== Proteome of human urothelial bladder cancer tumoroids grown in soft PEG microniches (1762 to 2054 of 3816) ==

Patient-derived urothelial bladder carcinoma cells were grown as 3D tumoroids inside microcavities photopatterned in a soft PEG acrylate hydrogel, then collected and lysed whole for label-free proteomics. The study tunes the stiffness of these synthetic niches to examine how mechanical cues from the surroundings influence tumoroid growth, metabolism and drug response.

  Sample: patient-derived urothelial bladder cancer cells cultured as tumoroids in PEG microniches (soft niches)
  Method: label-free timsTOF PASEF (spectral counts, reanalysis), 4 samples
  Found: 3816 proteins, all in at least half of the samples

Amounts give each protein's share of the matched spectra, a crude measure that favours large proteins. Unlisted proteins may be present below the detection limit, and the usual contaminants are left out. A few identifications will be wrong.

gene_name	protein	share (ppm)
NEMF	Ribosome quality control complex subunit NEMF	160
ADH5	Alcohol dehydrogenase class-3	160
NEDD8	Ubiquitin-like protein NEDD8	160
NIBAN1	Protein Niban 1	160
SEH1L	Nucleoporin SEH1	160
NOC4L	Nucleolar complex protein 4 homolog	160
AP3M1	AP-3 complex subunit mu-1	160
SNX9	Sorting nexin-9	160
NUP43	Nucleoporin Nup43	160
SNW1	SNW domain-containing protein 1	160
FDPS	Farnesyl pyrophosphate synthase	160
HSPBP1	Hsp70-binding protein 1	160
PDCD10	Programmed cell death protein 10	160
SDF2L1	Stromal cell-derived factor 2-like protein 1	160
RIPK1	Receptor-interacting serine/threonine-protein kinase 1	160
SCAF4	SR-related and CTD-associated factor 4	160
TIPRL	TIP41-like protein	160
CTSA	Lysosomal protective protein	160
PPIL1	Peptidyl-prolyl cis-trans isomerase-like 1	160
NRAS	GTPase NRas	160
CUL4A	Cullin-4A	160
SEPTIN8	Septin-8	160
GADD45GIP1	Large ribosomal subunit protein mL64	160
AURKA	Aurora kinase A	160
CRYZ	Quinone oxidoreductase	160
MRPS34	Small ribosomal subunit protein mS34	160
CDK4	Cyclin-dependent kinase 4	160
PSAP	Prosaposin	160
MYO1E	Unconventional myosin-Ie	160
ABCF3	ATP-binding cassette sub-family F member 3	160
RPP30	Ribonuclease P protein subunit p30	160
RRP1	Ribosomal RNA processing protein 1 homolog A	160
PRP4K	Serine/threonine-protein kinase PRP4 homolog	160
GET4	Golgi to ER traffic protein 4 homolog	160
SF3A2	Splicing factor 3A subunit 2	160
SLC27A4	Long-chain fatty acid transport protein 4	160
TMSB10	Thymosin beta-10	160
ELAC2	Zinc phosphodiesterase ELAC protein 2	160
SERPINB9	Serpin B9	160
GPHN	Gephyrin	160
MRPL4	Large ribosomal subunit protein uL4m	160
UBE2M	NEDD8-conjugating enzyme Ubc12	160
DHRS7B	Dehydrogenase/reductase SDR family member 7B	160
CDK5RAP1	Mitochondrial tRNA methylthiotransferase CDK5RAP1	160
ASAH1	Acid ceramidase	160
CLASP1	CLIP-associating protein 1	160
PNKP	Bifunctional polynucleotide phosphatase/kinase	160
CLPTM1L	Lipid scramblase CLPTM1L	160
RNF40	E3 ubiquitin-protein ligase BRE1B	160
MYO5B	Unconventional myosin-Vb	160
OSBPL3	Oxysterol-binding protein-related protein 3	160
NAPG	Gamma-soluble NSF attachment protein	150
ACOT8	Acyl-coenzyme A thioesterase 8	150
PPP3CA	Protein phosphatase 3 catalytic subunit alpha	150
BYSL	Bystin	150
P0DN76		150
RAP2B	Ras-related protein Rap-2b	150
OGA	Protein O-GlcNAcase	150
TRMT10C	tRNA methyltransferase 10 homolog C	150
GRIPAP1	GRIP1-associated protein 1	150
DNAJC13	DnaJ homolog subfamily C member 13	150
LBR	Delta(14)-sterol reductase LBR	150
TSNAX	Translin-associated protein X	150
LMO7	LIM domain only protein 7	150
STK4	Serine/threonine-protein kinase 4	150
PUM1	Pumilio homolog 1	150
PLEKHA5	Pleckstrin homology domain-containing family A member 5	150
WTAP	Pre-mRNA-splicing regulator WTAP	150
SPANXB1	Sperm protein associated with the nucleus on the X chromosome B1	150
SSBP1	Single-stranded DNA-binding protein, mitochondrial	150
NRBP1	Nuclear receptor-binding protein	150
SDF2	Stromal cell-derived factor 2	150
IVD	Isovaleryl-CoA dehydrogenase, mitochondrial	150
VPS25	Vacuolar protein-sorting-associated protein 25	150
LUC7L	Putative RNA-binding protein Luc7-like 1	150
EIF4E	Eukaryotic translation initiation factor 4E	150
EIF5A	Eukaryotic translation initiation factor 5A-1	150
NT5C2	Cytosolic purine 5'-nucleotidase	150
SCAF11	Protein SCAF11	150
NPTN	Neuroplastin	150
SPCS2	Signal peptidase complex subunit 2	150
CRAT	Carnitine O-acetyltransferase	150
SNRPGP15	Putative small nuclear ribonucleoprotein G-like protein 15	150
ELP2	Elongator complex protein 2	150
ECHDC1	Ethylmalonyl-CoA decarboxylase	150
CCNK	Cyclin-K	150
DCPS	m7GpppX diphosphatase	150
ACOX3	Peroxisomal acyl-coenzyme A oxidase 3	150
ELOB	Elongin-B	150
AIMP2	Aminoacyl tRNA synthase complex-interacting multifunctional protein 2	150
SOD1	Superoxide dismutase [Cu-Zn]	150
PRKACA	cAMP-dependent protein kinase catalytic subunit alpha	150
YME1L1	ATP-dependent zinc metalloprotease YME1L1	150
SCARB2	Lysosome membrane protein 2	150
STRN3	Striatin-3	150
NAA10	N-alpha-acetyltransferase 10	150
PICALM	Phosphatidylinositol-binding clathrin assembly protein	150
PDPR	Pyruvate dehydrogenase phosphatase regulatory subunit, mitochondrial	150
MPST	3-mercaptopyruvate sulfurtransferase	150
CSNK2B	Casein kinase II subunit beta	150
RANBP1	Ran-specific GTPase-activating protein	150
TECR	Very-long-chain enoyl-CoA reductase	150
RPL24	Large ribosomal subunit protein eL24	150
C11orf98	Uncharacterized protein C11orf98	150
SMN1	Survival motor neuron protein	150
UBE3A	Ubiquitin-protein ligase E3A	150
SLC30A7	Zinc transporter 7	150
H1-2	Histone H1.2	150
PREB	Guanine nucleotide-exchange factor SEC12	150
SNX6	Sorting nexin-6	150
CDK9	Cyclin-dependent kinase 9	150
APOO	MICOS complex subunit MIC26	150
AGO2	Protein argonaute-2	150
ALG2	Alpha-1,3/1,6-mannosyltransferase ALG2	150
RFC1	Replication factor C subunit 1	150
COX5A	Cytochrome c oxidase subunit 5A, mitochondrial	150
ESD	S-formylglutathione hydrolase	150
MID1	E3 ubiquitin-protein ligase Midline-1	150
TACO1	Translational activator of cytochrome c oxidase 1	150
ARHGAP1	Rho GTPase-activating protein 1	150
MRPL14	Large ribosomal subunit protein uL14m	150
CNN2	Calponin-2	150
MIF	Macrophage migration inhibitory factor	150
IMP3	U3 small nucleolar ribonucleoprotein protein IMP3	150
VAMP8	Vesicle-associated membrane protein 8	150
GPX4	Phospholipid hydroperoxide glutathione peroxidase GPX4	150
GORASP2	Golgi reassembly-stacking protein 2	150
MRPS7	Small ribosomal subunit protein uS7m	150
CRYBG2	Beta/gamma crystallin domain-containing protein 2	150
DUSP3	Dual specificity protein phosphatase 3	150
MRPL12	Large ribosomal subunit protein bL12m	150
CISD2	CDGSH iron-sulfur domain-containing protein 2	150
CRABP2	Cellular retinoic acid-binding protein 2	150
MRPL46	Large ribosomal subunit protein mL46	150
OTULIN	Ubiquitin thioesterase otulin	150
LARP4	La-related protein 4	150
DNAJC21	DnaJ homolog subfamily C member 21	150
SRSF5	Serine/arginine-rich splicing factor 5	150
GPKOW	G-patch domain and KOW motifs-containing protein	150
MRPL22	Large ribosomal subunit protein uL22m	150
DEGS1	Sphingolipid delta(4)-desaturase DES1	150
COPE	Coatomer subunit epsilon	150
PSMB8	Proteasome subunit beta type-8	150
TBCB	Tubulin-folding cofactor B	150
RPA2	Replication protein A 32 kDa subunit	150
ZGPAT	Zinc finger CCCH-type with G patch domain-containing protein	150
TNPO3	Transportin-3	150
EDF1	Endothelial differentiation-related factor 1	150
BIRC6	Dual E2 ubiquitin-conjugating enzyme/E3 ubiquitin-protein ligase BIRC6	150
NMD3	60S ribosomal export protein NMD3	150
BAX	Apoptosis regulator BAX	150
CPSF7	Cleavage and polyadenylation specificity factor subunit 7	150
CSRP1	Cysteine and glycine-rich protein 1	150
AK4	Adenylate kinase 4, mitochondrial	150
GYG1	Glycogenin-1	150
MX2	Interferon-induced GTP-binding protein Mx2	140
LSM4	U6 snRNA-associated Sm-like protein LSm4	140
CPSF6	Cleavage and polyadenylation specificity factor subunit 6	140
HSD17B11	Estradiol 17-beta-dehydrogenase 11	140
RPL35	Large ribosomal subunit protein uL29	140
FAHD2A	Oxaloacetate tautomerase FAHD2A, mitochondrial	140
RCOR1	REST corepressor 1	140
SDC1	Syndecan-1	140
BPGM	Bisphosphoglycerate mutase	140
ZNFX1	NFX1-type zinc finger-containing protein 1	140
CCDC124	Coiled-coil domain-containing protein 124	140
ACADSB	Short/branched chain specific acyl-CoA dehydrogenase, mitochondrial	140
HEBP1	Heme-binding protein 1	140
PAIP1	Polyadenylate-binding protein-interacting protein 1	140
RAB9A	Ras-related protein Rab-9A	140
RER1	Protein RER1	140
GBA1	Lysosomal acid glucosylceramidase	140
LGMN	Legumain	140
RPL12	Large ribosomal subunit protein uL11	140
BAG5	BAG family molecular chaperone regulator 5	140
PON2	Serum paraoxonase/arylesterase 2	140
COPS7A	COP9 signalosome complex subunit 7a	140
CSTF2	Cleavage stimulation factor subunit 2	140
RIGI	Antiviral innate immune response receptor RIG-I	140
FABP5	Fatty acid-binding protein 5	140
PPP6R1	Serine/threonine-protein phosphatase 6 regulatory subunit 1	140
TBL2	Transducin beta-like protein 2	140
RAB22A	Ras-related protein Rab-22A	140
TSG101	Tumor susceptibility gene 101 protein	140
SARS2	Serine--tRNA ligase, mitochondrial	140
TRIP10	Cdc42-interacting protein 4	140
PPP4R3A	Serine/threonine-protein phosphatase 4 regulatory subunit 3A	140
RAB3GAP1	Rab3 GTPase-activating protein catalytic subunit	140
RAB12	Ras-related protein Rab-12	140
SIN3A	Paired amphipathic helix protein Sin3a	140
ALG5	Dolichyl-phosphate beta-glucosyltransferase	140
MOB1B	MOB kinase activator 1B	140
ST14	Suppressor of tumorigenicity 14 protein	140
ZMYND8	MYND-type zinc finger-containing chromatin reader ZMYND8	140
GNL2	Nucleolar GTP-binding protein 2	140
PTK7	Inactive tyrosine-protein kinase 7	140
WASHC4	WASH complex subunit 4	140
NDUFB5	NADH dehydrogenase [ubiquinone] 1 beta subcomplex subunit 5, mitochondrial	140
NDUFS8	NADH dehydrogenase [ubiquinone] iron-sulfur protein 8, mitochondrial	140
YARS2	Tyrosine--tRNA ligase, mitochondrial	140
PPP6C	Serine/threonine-protein phosphatase 6 catalytic subunit	140
COX6C	Cytochrome c oxidase subunit 6C	140
SLC7A5	Large neutral amino acids transporter small subunit 1	140
FMR1	Fragile X messenger ribonucleoprotein 1	140
PAPSS1	Bifunctional 3'-phosphoadenosine 5'-phosphosulfate synthase 1	140
TUBGCP2	Gamma-tubulin complex component 2	140
RFC2	Replication factor C subunit 2	140
DHX8	ATP-dependent RNA helicase DHX8	140
MTOR	Serine/threonine-protein kinase mTOR	140
DTX3L	E3 ubiquitin-protein ligase DTX3L	140
NQO2	Ribosyldihydronicotinamide dehydrogenase [quinone]	140
CAMK2G	Calcium/calmodulin-dependent protein kinase type II subunit gamma	140
PITPNA	Phosphatidylinositol transfer protein alpha isoform	140
BPNT2	Golgi-resident adenosine 3',5'-bisphosphate 3'-phosphatase	140
FAH	Fumarylacetoacetase	140
ARMT1	Damage-control phosphatase ARMT1	140
CDV3	Protein CDV3 homolog	140
SLC25A6	ADP/ATP translocase 3	140
EMC3	ER membrane protein complex subunit 3	140
ASCC2	Activating signal cointegrator 1 complex subunit 2	140
CLTB	Clathrin light chain B	140
ENO2	Gamma-enolase	140
SH3BGRL3	SH3 domain-binding glutamic acid-rich-like protein 3	140
PURA	Transcriptional activator protein Pur-alpha	140
RPRD1A	Regulation of nuclear pre-mRNA domain-containing protein 1A	140
MYCBP	c-Myc-binding protein	140
PPIL3	Peptidyl-prolyl cis-trans isomerase-like 3	140
SEC62	Translocation protein SEC62	140
CYP20A1	Cytochrome P450 20A1	140
LAMC1	Laminin subunit gamma-1	140
RAB34	Ras-related protein Rab-34	140
FASTKD5	FAST kinase domain-containing protein 5, mitochondrial	140
LARS2	Leucine--tRNA ligase, mitochondrial	140
NHSL3	NHS-like protein 3	140
TPM1	Tropomyosin alpha-1 chain	140
MFN2	Mitofusin-2	140
RALGAPA2	Ral GTPase-activating protein subunit alpha-2	140
KIF2A	Kinesin-like protein KIF2A	140
P3H1	Prolyl 3-hydroxylase 1	140
AAK1	AP2-associated protein kinase 1	140
HERC4	Probable E3 ubiquitin-protein ligase HERC4	140
PLEKHG3	Pleckstrin homology domain-containing family G member 3	140
GLOD4	Glyoxalase domain-containing protein 4	140
DRG2	Developmentally-regulated GTP-binding protein 2	140
ATP9A	Probable phospholipid-transporting ATPase IIA	140
MOV10	Helicase MOV-10	140
ZW10	Centromere/kinetochore protein zw10 homolog	140
BTF3	Transcription factor BTF3	140
AKAP13	A-kinase anchor protein 13	140
MARK3	MAP/microtubule affinity-regulating kinase 3	140
UBE2C	Ubiquitin-conjugating enzyme E2 C	130
GPAA1	GPI-anchor transamidase component GPAA1	130
CNN3	Calponin-3	130
POLD1	DNA polymerase delta catalytic subunit	130
ELP3	Elongator complex protein 3	130
EMC8	ER membrane protein complex subunit 8	130
METAP1	Methionine aminopeptidase 1	130
UCHL5	Ubiquitin carboxyl-terminal hydrolase isozyme L5	130
CHTOP	Chromatin target of PRMT1 protein	130
FAM98B	Protein FAM98B	130
NDUFV2	NADH dehydrogenase [ubiquinone] flavoprotein 2, mitochondrial	130
NIF3L1	NIF3-like protein 1	130
NOP14	Nucleolar protein 14	130
USP11	Ubiquitin carboxyl-terminal hydrolase 11	130
ARFGAP3	ADP-ribosylation factor GTPase-activating protein 3	130
LTN1	E3 ubiquitin-protein ligase listerin	130
NCAPH	Condensin complex subunit 2	130
ERGIC1	Endoplasmic reticulum-Golgi intermediate compartment protein 1	130
MAPK13	Mitogen-activated protein kinase 13	130
ATP6V1H	V-type proton ATPase subunit H	130
NUCB2	Nucleobindin-2	130
SUCLA2	Succinate--CoA ligase [ADP-forming] subunit beta, mitochondrial	130
GIPC1	PDZ domain-containing protein GIPC1	130
AKAP8	A-kinase anchor protein 8	130
NUDCD1	NudC domain-containing protein 1	130
CXADR	Coxsackievirus and adenovirus receptor	130
DDX56	Probable ATP-dependent RNA helicase DDX56	130
LNPEP	Leucyl-cystinyl aminopeptidase	130
PTPN2	Tyrosine-protein phosphatase non-receptor type 2	130
PEDS1	Plasmanylethanolamine desaturase 1	130
ZNF207	BUB3-interacting and GLEBS motif-containing protein ZNF207	130
PRPF19	Pre-mRNA-processing factor 19	130
EIF3J	Eukaryotic translation initiation factor 3 subunit J	130
CNOT10	CCR4-NOT transcription complex subunit 10	130
DHX38	Pre-mRNA-splicing factor ATP-dependent RNA helicase PRP16	130
TRRAP	Transformation/transcription domain-associated protein	130
DLGAP4	Disks large-associated protein 4	130
PAF1	RNA polymerase II-associated factor 1 homolog	130
MAP7D1	MAP7 domain-containing protein 1	130
LAS1L	Ribosomal biogenesis protein LAS1L	130
CIRBP	Cold-inducible RNA-binding protein	130
SLC9A1	Sodium/hydrogen exchanger 1	130
ADD3	Gamma-adducin	130